Sus scrofa TANC1, Tetratricopeptide repeat, ankyrin repeat and coiled-coil containing 1

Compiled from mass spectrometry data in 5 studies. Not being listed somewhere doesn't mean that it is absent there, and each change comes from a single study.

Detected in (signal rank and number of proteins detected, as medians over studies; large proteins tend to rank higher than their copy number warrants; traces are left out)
* right ventricle: rank 1500 of 5000 (1 study)
* left ventricle: rank 1600 of 5000 (1 study)
* left atrium: rank 1600 of 5200 (1 study)
* right atrium: rank 1700 of 5200 (1 study)
* pancreatic ductal organoids: rank 3700 of 8300 (1 study)
* anterior pituitary cells: rank 4100 of 6400 (1 study)
* pancreas: rank 4200 of 6900 (1 study)
* lung: rank 4200 of 6100 (1 study)